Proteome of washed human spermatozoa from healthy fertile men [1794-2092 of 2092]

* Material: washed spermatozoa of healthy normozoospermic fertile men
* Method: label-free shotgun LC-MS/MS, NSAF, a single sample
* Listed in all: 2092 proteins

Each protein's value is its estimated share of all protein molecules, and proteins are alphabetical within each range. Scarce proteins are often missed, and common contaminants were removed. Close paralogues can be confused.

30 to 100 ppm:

| symbol | accession | protein |
| --- | --- | --- |
| WIPI2 | Q9Y4P8 | WD repeat domain phosphoinositide-interacting protein 2 |

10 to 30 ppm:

| gene | accession | protein name |
| --- | --- | --- |
| A0A087WTS8 | A0A087WTS8 | Heat shock 70 kDa protein 4 (A0A087WTS8_HUMAN) |
| A0A0A0MSW3 | A0A0A0MSW3 | Nuclear pore complex protein Nup214 (A0A0A0MSW3_HUMAN) |
| AACS | Q86V21 | Acetoacetyl-CoA synthetase |
| ABI1 | A0A0A0MRT6 | Abl interactor 1 (A0A0A0MRT6_HUMAN) |
| ACSL5 | Q9ULC5 | Long-chain-fatty-acid--CoA ligase 5 |
| ACTN3 | A0A087WSZ2 | Alpha-actinin-3 (A0A087WSZ2_HUMAN) |
| ADGRG1 | A0A5F9ZH94 | Adhesion G-protein coupled receptor G1 (Fragment) (A0A5F9ZH94_HUMAN) |
| AFG2A | A0A6Q8PGU6 | Vesicle-fusing ATPase (A0A6Q8PGU6_HUMAN) |
| AFG3L2 | Q9Y4W6 | Mitochondrial inner membrane m-AAA protease component AFG3L2 |
| AGRN | A0A494C0G5 | Agrin (A0A494C0G5_HUMAN) |
| AHCYL2 | H0Y8B3 | Adenosylhomocysteinase 3 (Fragment) (H0Y8B3_HUMAN) |
| AK9 | Q5TCS8 | Adenylate kinase 9 |
| AKT1 | P31749 | RAC-alpha serine/threonine-protein kinase |
| ALDH1B1 | P30837 | Aldehyde dehydrogenase X, mitochondrial |
| ALDH3B2 | P48448 | Aldehyde dehydrogenase family 3 member B2 |
| AP2A1 | O95782 | AP-2 complex subunit alpha-1 |
| AP2M1 | A0A087WY71 | AP-2 complex subunit mu (A0A087WY71_HUMAN) |
| AP3M2 | E5RJ52 | AP-3 complex subunit mu-2 (Fragment) (E5RJ52_HUMAN) |
| APPL1 | Q9UKG1 | DCC-interacting protein 13-alpha |
| ARHGAP18 | Q8N392 | Rho GTPase-activating protein 18 |
| ARRDC1 | Q8N5I2 | Arrestin domain-containing protein 1 |
| ATG5 | A0A2R8Y718 | Autophagy protein 5 (A0A2R8Y718_HUMAN) |
| ATP2B4 | P23634 | Plasma membrane calcium-transporting ATPase 4 |
| ATP6V0A1 | B7Z2A9 | V-type proton ATPase subunit a (B7Z2A9_HUMAN) |
| BAIAP2L1 | Q9UHR4 | BAR/IMD domain-containing adapter protein 2-like 1 |
| BRAF | A0A2R8Y467 | Serine/threonine-protein kinase B-raf (A0A2R8Y467_HUMAN) |
| BTBD16 | Q32M84 | BTB/POZ domain-containing protein 16 |
| C3 | P01024 | Complement C3 |
| CAPN5 | E7EV01 | Calpain-5 (E7EV01_HUMAN) |
| CCDC116 | Q8IYX3 | Coiled-coil domain-containing protein 116 |
| CCN3 | P48745 | CCN family member 3 |
| CCN5 | O76076 | CCN family member 5 |
| CDK5RAP3 | J3KTA5 | CDK5 regulatory subunit-associated protein 3 (Fragment) (J3KTA5_HUMAN) |
| CEL | P19835 | Bile salt-activated lipase |
| CFAP119 | H3BTQ9 | Cilia and flagella-associated protein 119 (H3BTQ9_HUMAN) |
| CFAP36 | B5MCA1 | Cilia- and flagella-associated protein 36 (B5MCA1_HUMAN) |
| CFAP91 | Q7Z4T9 | Cilia- and flagella-associated protein 91 |
| CHGB | P05060 | Secretogranin-1 |
| CLIC5 | A0A2R8Y4M1 | Chloride intracellular channel protein 5 (A0A2R8Y4M1_HUMAN) |
| CLSTN1 | Q5SR54 | Calsyntenin-1 (Fragment) (Q5SR54_HUMAN) |
| COL9A1 | P20849 | Collagen alpha-1(IX) chain |
| CPD | O75976 | Carboxypeptidase D |
| CPNE4 | Q96A23 | Copine-4 |
| CPNE6 | H0YKJ0 | Copine-6 (Fragment) (H0YKJ0_HUMAN) |
| CPNE7 | Q9UBL6 | Copine-7 |
| CPNE8 | E7ENV7 | Copine-8 (E7ENV7_HUMAN) |
| CPO | Q8IVL8 | Carboxypeptidase O |
| CPPED1 | Q9BRF8 | Serine/threonine-protein phosphatase CPPED1 |
| CPS1 | P31327 | Carbamoyl-phosphate synthase [ammonia], mitochondrial |
| CSDE1 | O75534 | Cold shock domain-containing protein E1 |
| CTNNB1 | A0A2R8Y543 | Catenin beta-1 (A0A2R8Y543_HUMAN) |
| CTSS | A0A7P0T8H4 | Cathepsin S (A0A7P0T8H4_HUMAN) |
| CXorf65 | A6NEN9 | Uncharacterized protein CXorf65 |
| CYFIP1 | Q7L576 | Cytoplasmic FMR1-interacting protein 1 |
| CYFIP2 | Q96F07 | Cytoplasmic FMR1-interacting protein 2 |
| DAG1 | Q14118 | Dystroglycan 1 |
| DNM1L | O00429 | Dynamin-1-like protein |
| DPP3 | G3V1D3 | Dipeptidyl peptidase 3 (G3V1D3_HUMAN) |
| DRG1 | Q9Y295 | Developmentally-regulated GTP-binding protein 1 |
| E7ES96 | E7ES96 | Presenilin (E7ES96_HUMAN) |
| EIF3CL | B5ME19 | Eukaryotic translation initiation factor 3 subunit C-like protein |
| EIF4A3 | I3L3H2 | RNA helicase (I3L3H2_HUMAN) |
| EPX | P11678 | Eosinophil peroxidase |
| ERAP1 | Q9NZ08 | Endoplasmic reticulum aminopeptidase 1 |
| FAIM | C9JDZ2 | Fas apoptotic inhibitory molecule 1 (Fragment) (C9JDZ2_HUMAN) |
| FAM114A2 | E7ESJ7 | Protein FAM114A2 (E7ESJ7_HUMAN) |
| FAM78A | Q5JUQ0 | Protein FAM78A |
| FDXR | P22570 | NADPH:adrenodoxin oxidoreductase, mitochondrial |
| FIGNL1 | Q6PIW4 | Fidgetin-like protein 1 |
| FLII | Q13045 | Protein flightless-1 homolog |
| FLT3 | P36888 | Receptor-type tyrosine-protein kinase FLT3 |
| FSIP2 | Q5CZC0 | Fibrous sheath-interacting protein 2 |
| GEM | P55040 | GTP-binding protein GEM |
| GFAP | A0A1W2PR46 | Glial fibrillary acidic protein (A0A1W2PR46_HUMAN) |
| GLUD1 | A0A804HJD7 | Glutamate dehydrogenase (A0A804HJD7_HUMAN) |
| GNA13 | Q14344 | Guanine nucleotide-binding protein subunit alpha-13 |
| GNAT1 | P11488 | Guanine nucleotide-binding protein G(t) subunit alpha-1 |
| GNAT2 | P19087 | Guanine nucleotide-binding protein G(t) subunit alpha-2 |
| GNAT3 | A8MTJ3 | Guanine nucleotide-binding protein G(t) subunit alpha-3 |
| GNB4 | A0A6Q8PFW8 | Guanine nucleotide-binding protein subunit beta-4 (A0A6Q8PFW8_HUMAN) |
| GNE | A0A7I2SU25 | Bifunctional UDP-N-acetylglucosamine 2-epimerase/N-acetylmannosamine kinase (A0A7I2SU25_HUMAN) |
| GNPTG | H0YEA7 | N-acetylglucosamine-1-phosphotransferase subunit gamma (H0YEA7_HUMAN) |
| GPC6 | Q9Y625 | Glypican-6 |
| H3BQ06 | H3BQ06 | Rab-GAP TBC domain-containing protein (H3BQ06_HUMAN) |
| HARS2 | B4DQ67 | Histidine--tRNA ligase (B4DQ67_HUMAN) |
| HK2 | E9PB90 | Hexokinase (E9PB90_HUMAN) |
| HK3 | P52790 | Hexokinase-3 |
| HMGCS1 | Q01581 | Hydroxymethylglutaryl-CoA synthase, cytoplasmic |
| HNRNPA0 | Q13151 | Heterogeneous nuclear ribonucleoprotein A0 |
| HOOK1 | Q9UJC3 | Protein Hook homolog 1 |
| HSD17B8 | Q92506 | (3R)-3-hydroxyacyl-CoA dehydrogenase |
| HSP90B2P | Q58FF3 | Putative endoplasmin-like protein |
| IGKV1D-8 | A0A087WSZ0 | Immunoglobulin kappa variable 1D-8 |
| JUP | P14923 | Junction plakoglobin |
| KATNAL2 | K7EIJ8 | Katanin p60 ATPase-containing subunit A-like 2 (Fragment) (K7EIJ8_HUMAN) |
| KCMF1 | Q9P0J7 | E3 ubiquitin-protein ligase KCMF1 |
| KIT | P10721 | Mast/stem cell growth factor receptor Kit |
| KRT20 | P35900 | Keratin, type I cytoskeletal 20 |
| L2HGDH | C9JVN9 | L-2-hydroxyglutarate dehydrogenase, mitochondrial (C9JVN9_HUMAN) |
| LAMA5 | O15230 | Laminin subunit alpha-5 |
| LAMB2 | P55268 | Laminin subunit beta-2 |
| LARS2 | E9PHM2 | Leucine--tRNA ligase (E9PHM2_HUMAN) |
| LIPE | Q05469 | Hormone-sensitive lipase |
| LRBA | A0A494C0R9 | Lipopolysaccharide-responsive and beige-like anchor protein (A0A494C0R9_HUMAN) |
| LRRC34 | G3V115 | Leucine rich repeat containing 34, isoform CRA_b (G3V115_HUMAN) |
| LSS | C9J315 | Lanosterol synthase (Fragment) (C9J315_HUMAN) |
| LY6L | H3BQJ8 | Lymphocyte antigen 6L |
| MAPK15 | Q8TD08 | Mitogen-activated protein kinase 15 |
| MNS1 | Q8NEH6 | Meiosis-specific nuclear structural protein 1 |
| MTUS1 | Q9ULD2 | Microtubule-associated tumor suppressor 1 |
| MYH10 | P35580 | Myosin-10 |
| MYH11 | P35749 | Myosin-11 |
| MYO1D | K7EIG7 | Unconventional myosin-Id (K7EIG7_HUMAN) |
| MYO5C | Q9NQX4 | Unconventional myosin-Vc |
| MYOF | Q9NZM1 | Myoferlin |
| NCKAP1 | Q9Y2A7 | Nck-associated protein 1 |
| NEK9 | A0A7I2V454 | Serine/threonine-protein kinase Nek9 (A0A7I2V454_HUMAN) |
| NLK | H0YD75 | Mitogen-activated protein kinase (Fragment) (H0YD75_HUMAN) |
| NMRAL1 | I3L1Y8 | NmrA-like family domain-containing protein 1 (Fragment) (I3L1Y8_HUMAN) |
| NSDHL | C9JDR0 | Sterol-4-alpha-carboxylate 3-dehydrogenase, decarboxylating (Fragment) (C9JDR0_HUMAN) |
| NUDT3 | O95989 | Diphosphoinositol polyphosphate phosphohydrolase 1 |
| ODAD4 | Q96NG3 | Outer dynein arm-docking complex subunit 4 |
| OXCT2 | Q9BYC2 | Succinyl-CoA:3-ketoacid coenzyme A transferase 2, mitochondrial |
| PARS2 | Q7L3T8 | Probable proline--tRNA ligase, mitochondrial |
| PDGFRA | P16234 | Platelet-derived growth factor receptor alpha |
| PDGFRB | P09619 | Platelet-derived growth factor receptor beta |
| PDK3 | Q15120 | [Pyruvate dehydrogenase (acetyl-transferring)] kinase isozyme 3, mitochondrial |
| PELO | Q9BRX2 | Protein pelota homolog |
| PEX1 | A0A0C4DG33 | Peroxin-1 (A0A0C4DG33_HUMAN) |
| PFKFB2 | O60825 | 6-phosphofructo-2-kinase/fructose-2,6-bisphosphatase 2 |
| PMPCB | F8WAZ6 | Mitochondrial-processing peptidase subunit beta (F8WAZ6_HUMAN) |
| PPIE | E9PK21 | Peptidyl-prolyl cis-trans isomerase E (E9PK21_HUMAN) |
| PPM1G | O15355 | Protein phosphatase 1G |
| PPOX | A0A494C0D4 | Protoporphyrinogen oxidase (Fragment) (A0A494C0D4_HUMAN) |
| PPP2R5A | Q15172 | Serine/threonine-protein phosphatase 2A 56 kDa regulatory subunit alpha isoform |
| PPP3CB | P16298 | Serine/threonine-protein phosphatase 2B catalytic subunit beta isoform |
| PPP5C | H0YDU8 | Serine/threonine-protein phosphatase (Fragment) (H0YDU8_HUMAN) |
| PRKD1 | F8WBA3 | Serine/threonine-protein kinase (F8WBA3_HUMAN) |
| PRPH | F8W835 | Peripherin (Fragment) (F8W835_HUMAN) |
| PRSS12 | P56730 | Neurotrypsin |
| PTPRF | P10586 | Receptor-type tyrosine-protein phosphatase F |
| Q8IWY7 | Q8IWY7 | Tau-tubulin kinase (Q8IWY7_HUMAN) |
| RAB11FIP5 | A0A1B0GTL5 | Rab11 family-interacting protein 5 (A0A1B0GTL5_HUMAN) |
| RAB12 | A0A3B3ITT1 | Ras-related protein Rab-12 (A0A3B3ITT1_HUMAN) |
| RAB30 | H0YDK7 | Ras-related protein Rab-30 (Fragment) (H0YDK7_HUMAN) |
| RAB33B | A0A494C0Z5 | Ras-related protein Rab-33B (A0A494C0Z5_HUMAN) |
| RAB34 | C9JBG0 | Ras-related protein Rab-34, isoform NARR (Fragment) (C9JBG0_HUMAN) |
| RAB37 | A8MZI4 | Ras-related protein Rab-37 (A8MZI4_HUMAN) |
| RAB38 | P57729 | Ras-related protein Rab-38 |
| RAB9B | Q9NP90 | Ras-related protein Rab-9B |
| RAF1 | P04049 | RAF proto-oncogene serine/threonine-protein kinase |
| RANBP17 | Q9H2T7 | Ran-binding protein 17 |
| RAP2A | P10114 | Ras-related protein Rap-2a |
| RDH14 | Q9HBH5 | Retinol dehydrogenase 14 |
| RHPN2 | Q8IUC4 | Rhophilin-2 |
| RIBC1 | Q8N443 | RIB43A-like with coiled-coils protein 1 |
| RPL29 | A0A3B3ITT5 | 60S ribosomal protein L29 (A0A3B3ITT5_HUMAN) |
| RTN4 | Q9NQC3 | Reticulon-4 |
| SCAMP3 | O14828 | Secretory carrier-associated membrane protein 3 |
| SCN10A | A0A2R8Y6J6 | Sodium channel protein (A0A2R8Y6J6_HUMAN) |
| SCRN3 | C9JID8 | Secernin-3 (Fragment) (C9JID8_HUMAN) |
| SEC61A2 | Q8TC24 | Protein transport protein Sec61 subunit alpha isoform 2 (Q8TC24_HUMAN) |
| SEMA3D | O95025 | Semaphorin-3D |
| SERPINC1 | P01008 | Antithrombin-III |
| SETD7 | V9GY19 | Histone-lysine N-methyltransferase SETD7 (V9GY19_HUMAN) |
| SHMT2 | G3V4W5 | Glycine hydroxymethyltransferase (Fragment) (G3V4W5_HUMAN) |
| SHTN1 | A0MZ66 | Shootin-1 |
| SKIC2 | Q15477 | Superkiller complex protein 2 |
| SLC25A37 | Q9NYZ2 | Mitoferrin-1 |
| SLC25A40 | Q8TBP6 | Mitochondrial glutathione transporter SLC25A40 |
| SLC44A5 | Q8NCS7 | Choline transporter-like protein 5 |
| SMAP1 | H0Y5G0 | Stromal membrane-associated protein 1 (Fragment) (H0Y5G0_HUMAN) |
| SNF8 | Q96H20 | Vacuolar-sorting protein SNF8 |
| SNX18 | Q96RF0 | Sorting nexin-18 |
| SNX2 | O60749 | Sorting nexin-2 |
| SNX8 | Q9Y5X2 | Sorting nexin-8 |
| SPATA31D1 | Q6ZQQ2 | Spermatogenesis-associated protein 31D1 |
| SPATA31E1 | Q6ZUB1 | Spermatogenesis-associated protein 31E1 |
| SPATA31F2P | Q63HN1 | Putative protein SPATA31F2P |
| SPEM2 | Q0P670 | Uncharacterized protein SPEM2 |
| STAM2 | O75886 | Signal transducing adapter molecule 2 |
| STK24 | B4DR80 | Serine/threonine-protein kinase 24 (B4DR80_HUMAN) |
| SUMF2 | F8WEX5 | Inactive C-alpha-formylglycine-generating enzyme 2 (F8WEX5_HUMAN) |
| TARS3 | A2RTX5 | Threonine--tRNA ligase 2, cytoplasmic |
| TAX1BP3 | O14907 | Tax1-binding protein 3 |
| TEX55 | H7C5E0 | Testis-specific-expressed protein 55 (Fragment) (H7C5E0_HUMAN) |
| TIMM44 | M0QXM9 | Mitochondrial import inner membrane translocase subunit TIM44 (Fragment) (M0QXM9_HUMAN) |
| TLE1 | Q04724 | Transducin-like enhancer protein 1 |
| TMX1 | Q9H3N1 | Thioredoxin-related transmembrane protein 1 |
| TNFAIP8 | D6RCM8 | Tumor necrosis factor alpha-induced protein 8 (D6RCM8_HUMAN) |
| TOMM20L | Q6UXN7 | TOMM20-like protein 1 |
| TPTE | P56180 | Putative tyrosine-protein phosphatase TPTE |
| TPTE2 | Q6XPS3 | Phosphatidylinositol 3,4,5-trisphosphate 3-phosphatase TPTE2 |
| TRIM42 | Q8IWZ5 | Tripartite motif-containing protein 42 |
| TTC39A | E9PAZ4 | Tetratricopeptide repeat protein 39A (Fragment) (E9PAZ4_HUMAN) |
| TUSC2 | O75896 | Tumor suppressor candidate 2 |
| TXNDC16 | Q9P2K2 | Thioredoxin domain-containing protein 16 |
| UBAC1 | Q9BSL1 | Ubiquitin-associated domain-containing protein 1 |
| UBL4B | Q8N7F7 | Ubiquitin-like protein 4B |
| UNC45A | A0A1W2PNX8 | Protein unc-45 homolog A (A0A1W2PNX8_HUMAN) |
| WFDC13 | Q8IUB5 | WAP four-disulfide core domain protein 13 |

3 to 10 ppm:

| gene | accession | protein |
| --- | --- | --- |
| A0A087WUX3 | A0A087WUX3 | Fibrous sheath-interacting protein 2 (A0A087WUX3_HUMAN) |
| A1BG | P04217 | Alpha-1B-glycoprotein |
| AFMID | Q63HM1 | Kynurenine formamidase |
| AHSG | C9JV77 | Alpha-2-HS-glycoprotein (C9JV77_HUMAN) |
| AOX1 | Q06278 | Aldehyde oxidase |
| AP3B1 | O00203 | AP-3 complex subunit beta-1 |
| APOBEC3D | Q96AK3 | DNA dC->dU-editing enzyme APOBEC-3D |
| ASAP2 | O43150 | Arf-GAP with SH3 domain, ANK repeat and PH domain-containing protein 2 |
| ASL | F8W943 | Argininosuccinate lyase (F8W943_HUMAN) |
| ATP8A1 | Q9Y2Q0 | Phospholipid-transporting ATPase IA |
| ATP9A | O75110 | Probable phospholipid-transporting ATPase IIA |
| BGN | P21810 | Biglycan |
| CFAP263 | Q9H0I3 | Cilia- and flagella-associated protein 263 |
| CHKA | P35790 | Choline kinase alpha |
| CHST14 | H0YN65 | Carbohydrate sulfotransferase (H0YN65_HUMAN) |
| CIAO1 | O76071 | Probable cytosolic iron-sulfur protein assembly protein CIAO1 |
| CLIC6 | Q96NY7 | Chloride intracellular channel protein 6 |
| COIL | P38432 | Coilin |
| CRACR2A | Q9BSW2 | EF-hand calcium-binding domain-containing protein 4B |
| CROCC | Q5TZA2 | Rootletin |
| CSK | P41240 | Tyrosine-protein kinase CSK |
| DNAJA3 | Q96EY1 | DnaJ homolog subfamily A member 3, mitochondrial |
| DOP1A | Q5TA12 | Protein dopey-1 (Q5TA12_HUMAN) |
| DSP | P15924 | Desmoplakin |
| E7ERA5 | E7ERA5 | Myosin-10 (Fragment) (E7ERA5_HUMAN) |
| EFR3A | A0A1B0GUZ7 | Protein EFR3 homolog A (A0A1B0GUZ7_HUMAN) |
| ELP3 | B4DKA4 | Elongator complex protein 3 (B4DKA4_HUMAN) |
| ENTPD5 | O75356 | Nucleoside diphosphate phosphatase ENTPD5 |
| EXOC4 | Q96A65 | Exocyst complex component 4 |
| FLNA | P21333 | Filamin-A |
| FLT1 | P17948 | Vascular endothelial growth factor receptor 1 |
| FLT4 | E9PD35 | Vascular endothelial growth factor receptor 3 (E9PD35_HUMAN) |
| GAS6 | Q14393 | Growth arrest-specific protein 6 |
| GBE1 | E9PGM4 | 1,4-alpha-glucan branching enzyme (E9PGM4_HUMAN) |
| GPD2 | P43304 | Glycerol-3-phosphate dehydrogenase, mitochondrial |
| HUWE1 | Q7Z6Z7 | E3 ubiquitin-protein ligase HUWE1 |
| INHBB | P09529 | Inhibin beta B chain |
| INPP4B | D6RJC3 | Phosphatidylinositol-3,4-bisphosphate 4-phosphatase (Fragment) (D6RJC3_HUMAN) |
| IPO8 | O15397 | Importin-8 |
| K7EP59 | K7EP59 | Non-specific serine/threonine protein kinase (K7EP59_HUMAN) |
| LRRC53 | A6NM62 | Leucine-rich repeat-containing protein 53 |
| LSM12 | K7ELG9 | Protein LSM12 homolog (K7ELG9_HUMAN) |
| LYPD3 | O95274 | Ly6/PLAUR domain-containing protein 3 |
| MICAL1 | Q8TDZ2 | [F-actin]-monooxygenase MICAL1 |
| MYH2 | Q9UKX2 | Myosin-2 |
| MYH7 | P12883 | Myosin-7 |
| MYO1F | O00160 | Unconventional myosin-If |
| NADSYN1 | A0A0B4J216 | Glutamine-dependent NAD(+) synthetase (A0A0B4J216_HUMAN) |
| NBEA | Q5T321 | Neurobeachin (Q5T321_HUMAN) |
| NEFH | P12036 | Neurofilament heavy polypeptide |
| NUP205 | Q92621 | Nuclear pore complex protein Nup205 |
| NUP210L | Q5VU65 | Nuclear pore membrane glycoprotein 210-like |
| PCDHGC5 | Q9Y5F6 | Protocadherin gamma-C5 |
| PIAS2 | A0A087WUY7 | E3 SUMO-protein ligase PIAS2 (Fragment) (A0A087WUY7_HUMAN) |
| PLCB3 | Q01970 | 1-phosphatidylinositol 4,5-bisphosphate phosphodiesterase beta-3 |
| PLCH1 | A0A2U3TZV8 | Phosphoinositide phospholipase C (A0A2U3TZV8_HUMAN) |
| PLOD3 | O60568 | Multifunctional procollagen lysine hydroxylase and glycosyltransferase LH3 |
| PPM1B | C9JIR6 | Protein-serine/threonine phosphatase (Fragment) (C9JIR6_HUMAN) |
| PREX2 | Q70Z35 | Phosphatidylinositol 3,4,5-trisphosphate-dependent Rac exchanger 2 protein |
| PRKCI | P41743 | Protein kinase C iota type |
| PSEN2 | B1AP22 | Presenilin (B1AP22_HUMAN) |
| RAB44 | Q7Z6P3 | Ras-related protein Rab-44 |
| RAP1GDS1 | D6RHH8 | Rap1 GTPase-GDP dissociation stimulator 1 (Fragment) (D6RHH8_HUMAN) |
| RASEF | Q8IZ41 | Ras and EF-hand domain-containing protein |
| RHOT1 | H7BXZ6 | Mitochondrial Rho GTPase (H7BXZ6_HUMAN) |
| SHROOM3 | Q8TF72 | Protein Shroom3 |
| SLC26A2 | P50443 | Sulfate transporter |
| SMPDL3A | Q92484 | Cyclic GMP-AMP phosphodiesterase SMPDL3A |
| SPATA31H1 | C9JG08 | SPATA31 subfamily H member 1 |
| SYNCRIP | A0A7I2V2F2 | Heterogeneous nuclear ribonucleoprotein Q (A0A7I2V2F2_HUMAN) |
| TBC1D9B | Q66K14 | TBC1 domain family member 9B |
| THUMPD3 | H7C3J3 | THUMP domain-containing protein 3 (Fragment) (H7C3J3_HUMAN) |
| TLN1 | Q9Y490 | Talin-1 |
| TLN2 | Q9Y4G6 | Talin-2 |
| TMEM63A | O94886 | Mechanosensitive cation channel TMEM63A |
| TXNRD3 | H0YBI6 | Thioredoxin-disulfide reductase (H0YBI6_HUMAN) |
| UBR4 | Q5T4S7 | E3 ubiquitin-protein ligase UBR4 |
| VPS13C | Q709C8 | Intermembrane lipid transfer protein VPS13C |

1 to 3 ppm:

| gene name | accession | protein name |
| --- | --- | --- |
| AGTPBP1 | J3KNS1 | Tubulin-glutamate carboxypeptidase (J3KNS1_HUMAN) |
| ATP2B1 | P20020 | Plasma membrane calcium-transporting ATPase 1 |
| ATP2B3 | A0A804HKZ0 | Calcium-transporting ATPase (A0A804HKZ0_HUMAN) |
| CNTNAP2 | Q9UHC6 | Contactin-associated protein-like 2 |
| DNHD1 | Q96M86 | Dynein heavy chain domain-containing protein 1 |
| EPPK1 | P58107 | Epiplakin |
| FAM120A | Q9NZB2 | Constitutive coactivator of PPAR-gamma-like protein 1 |
| FLNC | Q14315 | Filamin-C |
| GCN1 | Q92616 | Stalled ribosome sensor GCN1 |
| IGF2R | P11717 | Cation-independent mannose-6-phosphate receptor |
| MYH6 | P13533 | Myosin-6 |
| NEB | P20929 | Nebulin |
| PHKB | Q93100 | Phosphorylase b kinase regulatory subunit beta |
| PRKDC | P78527 | DNA-dependent protein kinase catalytic subunit |
| RANBP2 | P49792 | E3 SUMO-protein ligase RanBP2 |
| TBC1D4 | O60343 | TBC1 domain family member 4 |
| UBE3C | Q15386 | Ubiquitin-protein ligase E3C |
| UGGT1 | Q9NYU2 | UDP-glucose:glycoprotein glucosyltransferase 1 |

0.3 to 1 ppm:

| gene | protein id | protein |
| --- | --- | --- |
| PTPRD | P23468 | Receptor-type tyrosine-protein phosphatase delta |